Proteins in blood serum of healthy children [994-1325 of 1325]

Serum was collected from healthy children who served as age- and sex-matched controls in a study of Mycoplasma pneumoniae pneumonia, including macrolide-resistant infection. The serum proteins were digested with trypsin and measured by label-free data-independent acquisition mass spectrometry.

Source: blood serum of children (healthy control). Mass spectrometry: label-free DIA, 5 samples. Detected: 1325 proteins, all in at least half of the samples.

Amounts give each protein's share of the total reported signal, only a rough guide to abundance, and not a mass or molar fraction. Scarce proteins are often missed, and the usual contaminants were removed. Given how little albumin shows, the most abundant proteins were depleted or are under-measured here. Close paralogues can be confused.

Symbol,Description,Abundance (ppm),Found in
NAMPT,Nicotinamide phosphoribosyltransferase,12,5/5
TIAL1,Nucleolysin TIAR,12,5/5
ECHS1,"Enoyl-CoA hydratase, mitochondrial",12,3/5
CCT7,T-complex protein 1 subunit eta,12,5/5
AP3D1,AP-3 complex subunit delta-1,12,5/5
HNRNPUL2,Heterogeneous nuclear ribonucleoprotein U-like protein 2,12,5/5
RABGAP1,Rab GTPase-activating protein 1,12,5/5
PSMA7,Proteasome subunit alpha type-7,12,4/5
IDH1,Isocitrate dehydrogenase [NADP] cytoplasmic,12,5/5
PDCD5,Programmed cell death protein 5,12,5/5
PSMC6,26S proteasome regulatory subunit 10B,12,5/5
CCT6A,T-complex protein 1 subunit zeta,12,4/5
SF1,Splicing factor 1,12,5/5
SNED1,"Sushi, nidogen and EGF-like domain-containing protein 1",12,5/5
TKT,Transketolase,12,5/5
LUC7L2,Putative RNA-binding protein Luc7-like 2,12,5/5
EXOC7,Exocyst complex component 7,12,4/5
CAB39,Calcium-binding protein 39,12,5/5
ARHGEF12,Rho guanine nucleotide exchange factor 12,12,4/5
TPM2,Tropomyosin beta chain,12,5/5
NAA50,N-alpha-acetyltransferase 50,12,5/5
FGD4,"FYVE, RhoGEF and PH domain-containing protein 4",12,3/5
TNIK,TRAF2 and NCK-interacting protein kinase,12,4/5
COL1A1,Collagen alpha-1(I) chain,12,5/5
ARF4,ADP-ribosylation factor 4,11,5/5
CFHR1,Complement factor H-related protein 1,11,5/5
CES1,Liver carboxylesterase 1,11,4/5
RPL34,Large ribosomal subunit protein eL34,11,5/5
AP3M1,AP-3 complex subunit mu-1,11,4/5
ATP1A1,Sodium/potassium-transporting ATPase subunit alpha-1,11,5/5
UMOD,Uromodulin,11,5/5
PSAPL1,Proactivator polypeptide-like 1,11,5/5
RPRD1B,Regulation of nuclear pre-mRNA domain-containing protein 1B,11,5/5
REEP3,Receptor expression-enhancing protein 3,11,5/5
SLK,STE20-like serine/threonine-protein kinase,11,5/5
CSDE1,Cold shock domain-containing protein E1,11,4/5
FIS1,Mitochondrial fission 1 protein,11,5/5
PSME2,Proteasome activator complex subunit 2,11,5/5
GOLM1,Golgi membrane protein 1,11,4/5
RAC2,Ras-related C3 botulinum toxin substrate 2,11,5/5
DNM1,Dynamin-1,11,5/5
ARF5,ADP-ribosylation factor 5,11,5/5
CPS1,"Carbamoyl-phosphate synthase [ammonia], mitochondrial",11,5/5
EIF4E,Eukaryotic translation initiation factor 4E,11,3/5
SRSF6,Serine/arginine-rich splicing factor 6,11,5/5
TUBB4B,Tubulin beta-4B chain,11,3/5
BCHE,Cholinesterase,11,5/5
RAB11FIP3,Rab11 family-interacting protein 3,11,5/5
CA3,Carbonic anhydrase 3,11,5/5
DDX17,Probable ATP-dependent RNA helicase DDX17,11,5/5
MLKL,Mixed lineage kinase domain-like protein,11,4/5
LIMA1,LIM domain and actin-binding protein 1,11,4/5
SEC31A,Protein transport protein Sec31A,11,4/5
OLFML2A,Olfactomedin-like protein 2A,11,4/5
PLIN3,Perilipin-3,11,5/5
HSPA2,Heat shock-related 70 kDa protein 2,11,5/5
RIN3,Ras and Rab interactor 3,11,4/5
REPS1,RalBP1-associated Eps domain-containing protein 1,10,5/5
SNAP23,Synaptosomal-associated protein 23,10,5/5
BANF1,Barrier-to-autointegration factor,10,5/5
SEPTIN6,Septin-6,10,4/5
RPN1,Dolichyl-diphosphooligosaccharide--protein glycosyltransferase subunit 1,10,5/5
HMGN2,Non-histone chromosomal protein HMG-17,10,4/5
SVIL,Supervillin,10,4/5
RACK1,Small ribosomal subunit protein RACK1,10,5/5
RPS19,Small ribosomal subunit protein eS19,10,5/5
SMIM24,Small integral membrane protein 24,10,4/5
RPL23,Large ribosomal subunit protein uL14,10,5/5
AK2,"Adenylate kinase 2, mitochondrial",10,5/5
EIF4G1,Eukaryotic translation initiation factor 4 gamma 1,10,5/5
HNRNPM,Heterogeneous nuclear ribonucleoprotein M,10,4/5
KIAA0513,Uncharacterized protein KIAA0513,10,4/5
KIF2A,Kinesin-like protein KIF2A,10,4/5
TCP1,T-complex protein 1 subunit alpha,10,5/5
XPO1,Exportin-1,10,5/5
MYDGF,Myeloid-derived growth factor,10,5/5
LAP3,Cytosol aminopeptidase,10,5/5
NCOA7,Nuclear receptor coactivator 7,10,5/5
FASN,Fatty acid synthase,10,4/5
PEA15,Astrocytic phosphoprotein PEA-15,10,5/5
RPL5,Large ribosomal subunit protein uL18,10,5/5
RPS6,Small ribosomal subunit protein eS6,9.9,5/5
FKBP15,FK506-binding protein 15,9.9,5/5
PPIE,Peptidyl-prolyl cis-trans isomerase E,9.9,4/5
GOLGB1,Golgin subfamily B member 1,9.9,4/5
SRP14,Signal recognition particle 14 kDa protein,9.8,3/5
TPD52,Tumor protein D52,9.8,5/5
RAB1B,Ras-related protein Rab-1B,9.8,5/5
CRYAB,Alpha-crystallin B chain,9.8,5/5
ADH1B,All-trans-retinol dehydrogenase [NAD(+)] ADH1B,9.7,5/5
FEN1,Flap endonuclease 1,9.7,5/5
CDV3,Protein CDV3 homolog,9.6,5/5
CFHR3,Complement factor H-related protein 3,9.6,4/5
PTGES3,Prostaglandin E synthase 3,9.6,5/5
ENO3,Beta-enolase,9.5,5/5
CAPZA1,F-actin-capping protein subunit alpha-1,9.5,5/5
TUBGCP2,Gamma-tubulin complex component 2,9.4,5/5
SAMD9,Sterile alpha motif domain-containing protein 9,9.4,4/5
RPL9,Large ribosomal subunit protein uL6,9.4,5/5
SOD2,"Superoxide dismutase [Mn], mitochondrial",9.4,5/5
HNRNPL,Heterogeneous nuclear ribonucleoprotein L,9.4,5/5
GDA,Guanine deaminase,9.4,5/5
INHBB,Inhibin beta B chain,9.3,5/5
DDX42,ATP-dependent RNA helicase DDX42,9.3,5/5
ITGB2,Integrin beta-2,9.2,5/5
RNF213,E3 ubiquitin-protein ligase RNF213,9.2,5/5
RARS1,"Arginine--tRNA ligase, cytoplasmic",9.1,5/5
TMEM263,Transmembrane protein 263,9.1,5/5
DDX1,ATP-dependent RNA helicase DDX1,9,4/5
PAK1,Serine/threonine-protein kinase PAK 1,9,5/5
AAMDC,Mth938 domain-containing protein,9,4/5
ARAP1,"Arf-GAP with Rho-GAP domain, ANK repeat and PH domain-containing protein 1",9,4/5
ABLIM1,Actin-binding LIM protein 1,9,4/5
KTN1,Kinectin,8.9,5/5
RPS7,Small ribosomal subunit protein eS7,8.9,5/5
ADD2,Beta-adducin,8.9,5/5
DPP4,Dipeptidyl peptidase 4,8.9,5/5
MYH1,Myosin-1,8.9,5/5
PSMA2,Proteasome subunit alpha type-2,8.9,5/5
MAP1LC3A,Microtubule-associated protein 1 light chain 3 alpha,8.8,4/5
SH3PXD2B,SH3 and PX domain-containing protein 2B,8.8,4/5
RCN1,Reticulocalbin-1,8.7,3/5
SNRPB2,U2 small nuclear ribonucleoprotein B'',8.7,4/5
ARHGAP10,Rho GTPase-activating protein 10,8.7,3/5
GGH,Gamma-glutamyl hydrolase,8.7,4/5
COL6A1,Collagen alpha-1(VI) chain,8.6,5/5
MAPKAPK2,MAP kinase-activated protein kinase 2,8.6,4/5
LSM7,U6 snRNA-associated Sm-like protein LSm7,8.6,5/5
FHIP2A,FHF complex subunit HOOK interacting protein 2A,8.6,4/5
YKT6,Synaptobrevin homolog YKT6,8.5,3/5
HSP90AB2P,Putative heat shock protein HSP 90-beta 2,8.5,3/5
RBM12,RNA-binding protein 12,8.4,4/5
ARFGAP3,ADP-ribosylation factor GTPase-activating protein 3,8.4,5/5
DNAH8,Dynein axonemal heavy chain 8,8.4,5/5
VARS1,Valine--tRNA ligase,8.4,5/5
HLA-A,"HLA class I histocompatibility antigen, A alpha chain",8.3,5/5
ADAR,Double-stranded RNA-specific adenosine deaminase,8.3,5/5
PTPN1,Tyrosine-protein phosphatase non-receptor type 1,8.3,4/5
SFPQ,"Splicing factor, proline- and glutamine-rich",8.3,4/5
TIMP4,Metalloproteinase inhibitor 4,8.3,3/5
DSG2,Desmoglein-2,8.3,4/5
PYGL,"Glycogen phosphorylase, liver form",8.2,3/5
DNAJC2,DnaJ homolog subfamily C member 2,8.2,5/5
PKP1,Plakophilin-1,8.2,4/5
DBN1,Drebrin,8.2,4/5
PCSK6,Proprotein convertase subtilisin/kexin type 6,8.1,3/5
PPP1R9B,Neurabin-2,8.1,4/5
GOPC,Golgi-associated PDZ and coiled-coil motif-containing protein,8.1,4/5
DDX5,Probable ATP-dependent RNA helicase DDX5,8.1,4/5
S100A12,Protein S100-A12,8,3/5
PTBP3,Polypyrimidine tract-binding protein 3,8,5/5
CGGBP1,CGG triplet repeat-binding protein 1,8,3/5
PRKACA,cAMP-dependent protein kinase catalytic subunit alpha,8,5/5
ARHGAP45,Rho GTPase-activating protein 45,7.9,5/5
CLEC3A,C-type lectin domain family 3 member A,7.9,5/5
VEGFC,Vascular endothelial growth factor C,7.9,4/5
SUMO2,Small ubiquitin-related modifier 2,7.9,4/5
PDGFD,Platelet-derived growth factor D,7.9,4/5
ATP2A1,Sarcoplasmic/endoplasmic reticulum calcium ATPase 1,7.8,4/5
TPM3,Tropomyosin alpha-3 chain,7.8,5/5
STAU1,Double-stranded RNA-binding protein Staufen homolog 1,7.8,3/5
SEPTIN5,Septin-5,7.6,3/5
MTHFS,5-formyltetrahydrofolate cyclo-ligase,7.5,4/5
BZW2,eIF5-mimic protein 1,7.5,5/5
NUMB,Protein numb homolog,7.5,4/5
FES,Tyrosine-protein kinase Fes/Fps,7.4,3/5
NME2,Nucleoside diphosphate kinase B,7.4,5/5
ABI1,Abl interactor 1,7.4,5/5
POLDIP3,Polymerase delta-interacting protein 3,7.4,3/5
SON,Protein SON,7.4,4/5
DLGAP4,Disks large-associated protein 4,7.3,3/5
LRP1,Prolow-density lipoprotein receptor-related protein 1,7.3,4/5
RABEP1,Rab GTPase-binding effector protein 1,7.3,4/5
SPTAN1,"Spectrin alpha chain, non-erythrocytic 1",7.3,3/5
VDAC1,Non-selective voltage-gated ion channel VDAC1,7.3,5/5
HAL,Histidine ammonia-lyase,7.3,4/5
PDS5B,Sister chromatid cohesion protein PDS5 homolog B,7.2,3/5
LSP1,Lymphocyte-specific protein 1,7.2,4/5
MIA3,Transport and Golgi organization protein 1 homolog,7.2,4/5
MKI67,Proliferation marker protein Ki-67,7.1,3/5
STX11,Syntaxin-11,7.1,4/5
SH3BP2,SH3 domain-binding protein 2,7.1,3/5
UBA6,Ubiquitin-like modifier-activating enzyme 6,7.1,4/5
HEXB,Beta-hexosaminidase subunit beta,7.1,3/5
NID1,Nidogen-1,7.1,3/5
ADH4,All-trans-retinol dehydrogenase [NAD(+)] ADH4,7,4/5
FCN3,Ficolin-3,7,5/5
CSE1L,Exportin-2,6.9,4/5
CHL1,Neural cell adhesion molecule L1-like protein,6.9,3/5
MMP7,Matrilysin,6.8,4/5
SRPRA,Signal recognition particle receptor subunit alpha,6.8,3/5
CBX5,Chromobox protein homolog 5,6.8,5/5
MTTP,Microsomal triglyceride transfer protein large subunit,6.7,3/5
SART1,U4/U6.U5 tri-snRNP-associated protein 1,6.7,4/5
BCL10,B-cell lymphoma/leukemia 10,6.7,4/5
MYL9,Myosin regulatory light polypeptide 9,6.7,3/5
DTX3L,E3 ubiquitin-protein ligase DTX3L,6.6,3/5
ISG20,Interferon-stimulated gene 20 kDa protein,6.6,3/5
LRPAP1,Alpha-2-macroglobulin receptor-associated protein,6.6,4/5
STAM2,Signal transducing adapter molecule 2,6.6,4/5
RUVBL1,RuvB-like 1,6.6,4/5
MYH6,Myosin-6,6.6,4/5
STIM1,Stromal interaction molecule 1,6.6,4/5
ATP6V1E1,V-type proton ATPase subunit E 1,6.5,3/5
PLXNB1,Plexin-B1,6.5,4/5
UBLCP1,Ubiquitin-like domain-containing CTD phosphatase 1,6.5,4/5
GDI2,Rab GDP dissociation inhibitor beta,6.4,4/5
APBB1IP,Amyloid beta A4 precursor protein-binding family B member 1-interacting protein,6.4,3/5
FLII,Protein flightless-1 homolog,6.4,5/5
GANAB,Neutral alpha-glucosidase AB,6.3,4/5
PACS1,Phosphofurin acidic cluster sorting protein 1,6.3,3/5
RIGI,Antiviral innate immune response receptor RIG-I,6.3,4/5
VDAC2,Non-selective voltage-gated ion channel VDAC2,6.3,4/5
FLNB,Filamin-B,6.3,5/5
HBG1,Hemoglobin subunit gamma-1,6.3,3/5
RREB1,Ras-responsive element-binding protein 1,6.3,5/5
CALM1/CALM2/CALM3,Calmodulin-1,6.2,5/5
SMAP,Small acidic protein,6.2,4/5
ARRB2,Beta-arrestin-2,6.1,4/5
ARHGAP21,Rho GTPase-activating protein 21,6.1,3/5
SRA1,Steroid receptor RNA activator 1,6.1,3/5
PPA2,"Inorganic pyrophosphatase 2, mitochondrial",6,5/5
PSMD1,26S proteasome non-ATPase regulatory subunit 1,6,4/5
ARFGAP1,ADP-ribosylation factor GTPase-activating protein 1,5.9,3/5
IK,Protein Red,5.9,4/5
ARHGAP4,Rho GTPase-activating protein 4,5.9,4/5
GNB1,Guanine nucleotide-binding protein G(I)/G(S)/G(T) subunit beta-1,5.8,4/5
RAB18,Ras-related protein Rab-18,5.8,5/5
STK24,Serine/threonine-protein kinase 24,5.8,3/5
CYFIP2,Cytoplasmic FMR1-interacting protein 2,5.8,3/5
PHPT1,14 kDa phosphohistidine phosphatase,5.7,4/5
RGS14,Regulator of G-protein signaling 14,5.7,5/5
ERC1,ELKS/Rab6-interacting/CAST family member 1,5.7,3/5
ZC3H7A,Zinc finger CCCH domain-containing protein 7A,5.6,4/5
LSM12,Protein LSM12,5.6,5/5
MYL1,"Myosin light chain 1/3, skeletal muscle isoform",5.6,4/5
ARHGAP35,Rho GTPase-activating protein 35,5.6,3/5
PFDN2,Prefoldin subunit 2,5.5,3/5
BGN,Biglycan,5.5,4/5
PICALM,Phosphatidylinositol-binding clathrin assembly protein,5.5,4/5
RALBP1,RalA-binding protein 1,5.5,4/5
ARFGEF1,Brefeldin A-inhibited guanine nucleotide-exchange protein 1,5.4,3/5
TMCC2,Transmembrane and coiled-coil domains protein 2,5.4,4/5
RAB11FIP1,Rab11 family-interacting protein 1,5.4,4/5
CD109,CD109 antigen,5.3,4/5
TCN2,Transcobalamin-2,5.2,4/5
GNA13,Guanine nucleotide-binding protein subunit alpha-13,5.2,3/5
USP8,Ubiquitin carboxyl-terminal hydrolase 8,5.2,4/5
DUSP22,Dual specificity protein phosphatase 22,5.1,3/5
PSMD4,26S proteasome non-ATPase regulatory subunit 4,5.1,4/5
ADIPOQ,Adiponectin,5.1,4/5
PSMC3,26S proteasome regulatory subunit 6A,5,3/5
DHX29,ATP-dependent RNA helicase DHX29,5,4/5
PHGDH,D-3-phosphoglycerate dehydrogenase,5,4/5
MVP,Major vault protein,4.9,3/5
NT5C3A,Cytosolic 5'-nucleotidase 3A,4.9,4/5
ITGAM,Integrin alpha-M,4.9,4/5
WNK1,Serine/threonine-protein kinase WNK1,4.8,5/5
PPA1,Inorganic pyrophosphatase,4.8,4/5
VPS35,Vacuolar protein sorting-associated protein 35,4.8,4/5
ITGB3,Integrin beta-3,4.8,4/5
VAV1,Proto-oncogene vav,4.7,4/5
MGAT4B,"Alpha-1,3-mannosyl-glycoprotein 4-beta-N-acetylglucosaminyltransferase B",4.7,3/5
RNASET2,Ribonuclease T2,4.7,3/5
AKAP13,A-kinase anchor protein 13,4.7,3/5
RPL13,Large ribosomal subunit protein eL13,4.7,3/5
HP1BP3,Heterochromatin protein 1-binding protein 3,4.7,3/5
DOCK2,Dedicator of cytokinesis protein 2,4.6,4/5
NCF4,Neutrophil cytosol factor 4,4.6,4/5
PLAT,Tissue-type plasminogen activator,4.5,3/5
COL6A6,Collagen alpha-6(VI) chain,4.5,3/5
ARL3,ADP-ribosylation factor-like protein 3,4.4,4/5
EIF5B,Eukaryotic translation initiation factor 5B,4.4,3/5
CLTB,Clathrin light chain B,4.4,3/5
RPL6,Large ribosomal subunit protein eL6,4.4,5/5
PSMA1,Proteasome subunit alpha type-1,4.3,3/5
CYCS,Cytochrome c,4.2,4/5
VPS26A,Vacuolar protein sorting-associated protein 26A,4.2,3/5
SYNE1,Nesprin-1,4.2,3/5
SNX5,Sorting nexin-5,4.2,4/5
KARS1,Lysine--tRNA ligase,4.2,3/5
YY1,Transcriptional repressor protein YY1,4.2,3/5
RAB5A,Ras-related protein Rab-5A,4.1,3/5
CHMP2B,Charged multivesicular body protein 2b,4.1,3/5
API5,Apoptosis inhibitor 5,4.1,3/5
SF3A3,Splicing factor 3A subunit 3,3.9,3/5
PKN2,Serine/threonine-protein kinase N2,3.9,3/5
CDKN2AIP,CDKN2A-interacting protein,3.9,4/5
SNAP29,Synaptosomal-associated protein 29,3.9,3/5
CALR,Calreticulin,3.8,4/5
ZC3H11A,Zinc finger CCCH domain-containing protein 11A,3.8,4/5
CCT8,T-complex protein 1 subunit theta,3.7,5/5
DDX21,Nucleolar RNA helicase 2,3.7,3/5
PKN1,Serine/threonine-protein kinase N1,3.6,3/5
CSTB,Cystatin-B,3.6,3/5
LRRC47,Leucine-rich repeat-containing protein 47,3.6,3/5
ABLIM3,Actin-binding LIM protein 3,3.5,3/5
PRDX2,Peroxiredoxin-2,3.4,3/5
STXBP2,Syntaxin-binding protein 2,3.3,3/5
IL1RN,Interleukin-1 receptor antagonist protein,3.1,3/5
VAMP7,Vesicle-associated membrane protein 7,3.1,3/5
VTI1B,Vesicle transport through interaction with t-SNAREs homolog 1B,3,3/5
REG3A,Regenerating islet-derived protein 3-alpha,3,3/5
ZC3H4,Zinc finger CCCH domain-containing protein 4,3,3/5
TBCE,Tubulin-specific chaperone E,3,3/5
PSMB4,Proteasome subunit beta type-4,3,3/5
MAP2K2,Dual specificity mitogen-activated protein kinase kinase 2,2.8,4/5
SNX3,Sorting nexin-3,2.8,3/5
BCLAF1,Bcl-2-associated transcription factor 1,2.8,4/5
EVI2B,Protein EVI2B,2.8,3/5
IGLV9-49,Immunoglobulin lambda variable 9-49,2.7,3/5
TRIP10,Cdc42-interacting protein 4,2.6,3/5
CCT3,T-complex protein 1 subunit gamma,2.6,3/5
AHNAK2,Protein AHNAK2,2.6,3/5
PHB1,Prohibitin 1,2.5,3/5
PFKL,"ATP-dependent 6-phosphofructokinase, liver type",2.4,3/5
ARHGEF6,Rho guanine nucleotide exchange factor 6,2.3,3/5
STX4,Syntaxin-4,2.2,3/5
SPI1,Transcription factor PU.1,2.1,3/5
H2AX,Histone H2AX,2,3/5
ASMTL,Probable bifunctional dTTP/UTP pyrophosphatase/methyltransferase protein,2,3/5
PRKCA,Protein kinase C alpha type,2,3/5
SUPT5H,Transcription elongation factor SPT5,2,3/5
PRELP,Prolargin,2,3/5
MMP8,Neutrophil collagenase,1.9,3/5
KRT18,"Keratin, type I cytoskeletal 18",1.9,3/5
PLCG2,"1-phosphatidylinositol 4,5-bisphosphate phosphodiesterase gamma-2",1.8,3/5
CCT5,T-complex protein 1 subunit epsilon,1.8,3/5
GARS1,Glycine--tRNA ligase,1.5,3/5
FLNC,Filamin-C,1.5,3/5
RAB44,Ras-related protein Rab-44,1.3,3/5
UBQLN2,Ubiquilin-2,1,3/5